**ZNF281 Zinc finger protein 281, Homo sapiens (entries 1 to 171 of 342)**

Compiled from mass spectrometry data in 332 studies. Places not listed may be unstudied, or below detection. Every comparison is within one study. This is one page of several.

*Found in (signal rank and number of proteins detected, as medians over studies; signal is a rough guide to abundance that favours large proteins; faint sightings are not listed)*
- lymph [#97 of 250 (1 study)]
- iPSC-derived dopaminergic neurons [#860 of 8800 (1 study)]
- D283 Med cells [#1600 of 9600 (1 study)]
- TIG-3 cells [#1500 of 6700 (1 study)]
- Flp-In T-REx 293 cells [#1700 of 8300 (1 study)]
- SCaBER cells [#1500 of 5400 (1 study)]
- induced pluripotent stem cells [#1900 of 7300 (17 studies, middle half 1600 to 2900)]
- embryonic stem cells [#1900 of 7100 (6 studies, 1400 to 3300)]
- KYSE-270 cells [#2100 of 8300 (1 study)]
- iPSC-derived cardiomyocyte differentiation culture [#1500 of 4400 (1 study)]
- RC-K8 cells [#2100 of 7800 (1 study)]
- NT2-D1 cells [#1700 of 4800 (1 study)]
- Huh7 cells (Homo sapiens with MERS coronavirus) [#2100 of 6900 (1 study)]
- Huh7 cells (Homo sapiens with Severe acute respiratory syndrome coronavirus 2) [#2200 of 7600 (1 study)]
- iPS cells [#1600 of 3800 (4 studies, 1500 to 3500)]
- fibroblasts (Homo sapiens with Murine respirovirus) [#2300 of 7300 (1 study)]
- embryoid bodies [#2400 of 7200 (1 study)]
- A-498 cells [#2400 of 7400 (1 study)]
- Patu-T cells [#1500 of 2800 (1 study)]
- JJN-3 cells [#2600 of 8400 (1 study)]
- cancer cell lines [#2500 of 7300 (1 study)]
- A549-ACE2 cells [#2400 of 6000 (2 studies, 1600 to 3100)]
- MRC-5 cells [#1800 of 3500 (1 study)]
- prostate cancer cells [#1400 of 2000 (1 study)]
- pluripotent stem cells [#2300 of 5600 (1 study)]
- 293T cells [#2700 of 7600 (1 study)]
- ERα-CALUX cells [#2200 of 4700 (1 study)]
- 1321N1 cells [#3300 of 11000 (1 study)]
- dermal fibroblasts [#2200 of 5000 (2 studies, 1400 to 3100)]
- 293T cells (Homo sapiens with Severe acute respiratory syndrome coronavirus 2) [#2800 of 7600 (1 study)]
- A549 cells (Homo sapiens with Influenza A virus) [#3000 of 8600 (3 studies, 2800 to 5600)]
- giant cell tumor of bone cells [#2700 of 7000 (1 study)]
- THP-1 macrophages [#2600 of 5900 (2 studies, 2500 to 2600)]
- pancreatic cancer cells [#2600 of 6300 (3 studies, 2200 to 3700)]
- neural stem cells [#3100 of 8400 (2 studies, 2500 to 3600)]
- NCI-H929 cells [#3100 of 8500 (1 study)]
- OCI-AML2 cells [#2300 of 4400 (2 studies, 1500 to 3000)]
- OCI-Ly1 cells [#3100 of 7900 (1 study)]
- K029A cells [#2700 of 6300 (1 study)]
- Huh7 cells [#3100 of 7900 (6 studies, 2100 to 4300)]
- MD55A3 cells [#3100 of 7700 (1 study)]
- Huh7 cells (Homo sapiens with SARS coronavirus) [#2900 of 6500 (1 study)]
- foreskin fibroblasts [#3100 of 7200 (1 study)]
- MFM223 and MDA-MB-231 cells [#3000 of 6900 (1 study)]
- mesenchymal stem cells [#3000 of 6900 (2 studies, 2700 to 3300)]
- AMO-1 cells [#2300 of 3900 (2 studies, 1400 to 3200)]
- H9 embryonic stem cells [#2500 of 4600 (1 study)]
- THP-1 macrophages (Homo sapiens with Vaccinia virus) [#3100 of 7200 (1 study)]
- SaOS-2 cells [#3100 of 7000 (1 study)]
- ovarian clear cell carcinoma cells [#2900 of 6100 (1 study)]
- hTERT RPE-1 cells [#3100 of 7100 (1 study)]
- MDA-MB-468 cells [#3200 of 7400 (2 studies, 2700 to 3600)]
- HFFF-TERT fibroblasts (Homo sapiens with human cytomegalovirus) [#3100 of 7300 (1 study)]
- HUVEC-CS cells [#2800 of 5900 (1 study)]
- PC-3 cells [#3200 of 7600 (3 studies, 2800 to 4000)]
- LM2 cells [#3200 of 7400 (1 study)]
- LP-1 cells [#3300 of 8100 (1 study)]
- HEK293T cells [#3100 of 7000 (21 studies, middle half 2100 to 3900)]
- SEM cells [#3400 of 8100 (1 study)]
- osteosarcoma cells [#3200 of 7100 (1 study)]
- A549 cells (Homo sapiens with Simian adenovirus Y25 with Severe acute respiratory syndrome coronavirus 2) [#3000 of 6400 (1 study)]
- ChiPS4 cells [#2400 of 3900 (1 study)]
- renal proximal tubular epithelial cells [#3300 of 7500 (1 study)]
- renal proximal tubular epithelial cells (Homo sapiens with BK polyomavirus) [#3400 of 7500 (1 study)]
- CD4+ T cells [#3400 of 7700 (1 study)]
- SK-N-BE(2) cells [#3300 of 6800 (2 studies, 2600 to 4000)]
- fibroblasts [#3400 of 7000 (2 studies, 2300 to 4500)]
- U937 cells [#3000 of 5400 (4 studies, 790 to 3300)]
- PANC-1 cells [#3600 of 7800 (3 studies, 3200 to 3700)]
- LM3 cells [#3000 of 5300 (1 study)]
- Mast97 cells [#3800 of 8700 (1 study)]
- K562 cells [#3500 of 7200 (10 studies, middle half 2800 to 4300)]
- NCI-H1568 cells [#3500 of 7200 (1 study)]
- RPMI-8226 cells [#3200 of 6200 (2 studies, 2600 to 3900)]
- BT-549 cells [#3500 of 7200 (2 studies, 2900 to 4100)]
- HMC3 cells [#3700 of 8100 (2 studies, 3000 to 4400)]
- HAP1 cells [#3500 of 7100 (9 studies, middle half 3400 to 4600)]
- iPSC-derived cardiomyocytes [#3900 of 8600 (2 studies, 3800 to 3900)]
- urothelial cells [#3600 of 7500 (1 study)]
- A549-ACE2 cells (Homo sapiens with Severe acute respiratory syndrome coronavirus 2) [#3200 of 5700 (3 studies, 1800 to 3600)]
- SU.86.86 cells [#3700 of 7900 (1 study)]
- HFFF-TERT fibroblasts (Homo sapiens with Human betaherpesvirus 5) [#3500 of 7000 (2 studies, 3300 to 3700)]
- urothelial cells (Homo sapiens with BK polyomavirus) [#3600 of 7500 (1 study)]
- NALM-6 cells [#3800 of 8100 (1 study)]
- KBM-7 cells [#3700 of 7500 (1 study)]
- SKOV3-IP1 cells [#3400 of 6300 (1 study)]
- OPM-2 cells [#3800 of 8100 (1 study)]
- trophectoderm-like cells [#4000 of 8600 (1 study)]
- MAST109 cells [#4000 of 8700 (1 study)]
- fibroblasts (Homo sapiens with human cytomegalovirus) [#3500 of 6600 (1 study)]
- Ramos cells [#3500 of 6700 (2 studies, 2700 to 4300)]
- A549 cells [#3600 of 6900 (15 studies, middle half 2900 to 4200)]
- OCI-AML3 cells [#3100 of 5200 (2 studies, 2700 to 3500)]
- NCI-H660 cells [#4200 of 9500 (1 study)]
- A375 cells [#3800 of 8000 (3 studies, 2800 to 5100)]
- BT-20 cells [#3900 of 8100 (1 study)]
- Caco-2 cells (Homo sapiens with Severe acute respiratory syndrome coronavirus 2) [#3000 of 4900 (1 study)]
- TT cells [#3900 of 8100 (1 study)]
- A549-ACE2 cells (Homo sapiens with Severe acute respiratory syndrome-related coronavirus) [#3300 of 5700 (1 study)]
- LS180 cells [#4500 of 11000 (1 study)]
- U2OS cells [#3700 of 7000 (10 studies, middle half 3300 to 3900)]
- T47D cells [#3600 of 6900 (1 study)]
- BeWo b30 cells [#2800 of 4000 (1 study)]
- Flp-In 293 cells [#3900 of 7700 (1 study)]
- SCC13 cells [#2900 of 4400 (1 study)]
- KCNR cells [#4100 of 8700 (1 study)]
- T-REx-293 cells [#4200 of 8900 (1 study)]
- neural progenitor cells [#3800 of 7500 (2 studies, 2900 to 4800)]
- soleus muscle [#3400 of 5800 (1 study)]
- SH-SY5Y cells [#4100 of 8400 (9 studies, middle half 3400 to 4700)]
- MOLT-4 cells [#3500 of 6100 (1 study)]
- stem cell-derived cerebral organoids [#3400 of 5600 (1 study)]
- MM.1S cells [#4200 of 8300 (1 study)]
- HEK293 cells [#3900 of 7400 (20 studies, middle half 3400 to 4900)]
- hESC-derived organoids [#3900 of 7200 (1 study)]
- HCT116 cells [#4000 of 7300 (10 studies, middle half 3700 to 4400)]
- HFFF2 cells (Homo sapiens with Human betaherpesvirus 5) [#3800 of 6800 (1 study)]
- SIG-M5 cells [#3600 of 5800 (1 study)]
- head and neck squamous cell carcinoma tumor [#4500 of 9200 (1 study)]
- MM6 cells [#3600 of 5900 (1 study)]
- NCI-H292 cells [#3700 of 6000 (1 study)]
- Mono-Mac-6 cells [#3700 of 6000 (1 study)]
- SUM159PT cells [#3900 of 6800 (2 studies, 3700 to 4200)]
- bone marrow mesenchymal stem cells [#4000 of 7100 (1 study)]
- PLB-985 cells [#3700 of 5900 (1 study)]
- SK-MEL-147 cells [#4300 of 8000 (1 study)]
- Hep3B2.1-7 cells [#3900 of 6600 (1 study)]
- Panc 10.05 cells [#3600 of 5500 (1 study)]
- 1BR3-hTERT cells [#4100 of 7400 (1 study)]
- SKM-1 cells [#3700 of 6000 (1 study)]
- HFFF2 cells [#4000 of 6700 (1 study)]
- T-ALL cells [#4200 of 7500 (1 study)]
- PL-21 cells [#3700 of 5700 (1 study)]
- HL-60 cells [#3700 of 5700 (3 studies, 3100 to 3900)]
- SW1990 cells [#4100 of 7000 (1 study)]
- RCC4 cells [#3900 of 6300 (1 study)]
- HT-1080 cells [#4500 of 8500 (2 studies, 4200 to 4900)]
- CD34+ hematopoietic stem/progenitor cells [#4100 of 7000 (1 study)]
- OCI-AML5 cells [#3800 of 5900 (1 study)]
- KG-1 cells [#3800 of 6000 (1 study)]
- lentoid bodies [#4600 of 8700 (1 study)]
- THP-1 cells [#3700 of 5500 (2 studies, 3300 to 4100)]
- iPSC-derived endothelial cells [#4100 of 6700 (1 study)]
- iPSC-derived neuronal cells [#4400 of 7600 (1 study)]
- iPSC-derived midbrain progenitor cells [#4100 of 6700 (1 study)]
- RD cells [#4400 of 7700 (2 studies, 3200 to 5600)]
- cerebral organoids [#3700 of 5400 (1 study)]
- fibroblasts (Homo sapiens with Human betaherpesvirus 5) [#4200 of 6900 (1 study)]
- A549 cells (Homo sapiens with Severe acute respiratory syndrome coronavirus 2) [#3900 of 6000 (2 studies, 3100 to 4800)]
- HEL92.1.7 cells [#3900 of 5800 (1 study)]
- SNU-C5 cells (Homo sapiens with Escherichia coli) [#4900 of 9100 (1 study)]
- T24 cells [#4500 of 7700 (2 studies, 3600 to 5400)]
- MDA-MB-231 cells [#4300 of 7000 (9 studies, middle half 3800 to 4500)]
- BE(2)-C cells [#4400 of 7400 (1 study)]
- SK-N-BE(2) cells (Homo sapiens with Human alphaherpesvirus 3) [#3800 of 5600 (1 study)]
- colon cancer cells [#4000 of 6100 (1 study)]
- SNU-423 cells [#4200 of 6600 (1 study)]
- A549 cells (Homo sapiens with Human adenovirus C serotype 5) [#3900 of 5600 (1 study)]
- A549-hACE2 cells [#4200 of 6700 (1 study)]
- SK-MEL-28 cells [#5400 of 11000 (1 study)]
- SNU-C5 cells [#4600 of 8000 (1 study)]
- UT-7 cells [#4000 of 5900 (1 study)]
- gastric cancer cell lines [#4500 of 7500 (1 study)]
- OVCAR-8 cells [#4200 of 6300 (2 studies, 4100 to 4200)]
- MEL202 R625G-DEG cells [#4700 of 7900 (1 study)]
- Hs 578T cells [#4000 of 5800 (1 study)]
- iPSC-derived neurons [#4400 of 6900 (3 studies, 1800 to 4400)]
- A549-hACE2 cells (Homo sapiens with Severe acute respiratory syndrome coronavirus 2) [#4300 of 6700 (1 study)]
- kidney tubular epithelial cells [#5100 of 9200 (1 study)]
- Kasumi-1 cells [#4100 of 5900 (1 study)]
- osteoblasts [#4500 of 7100 (1 study)]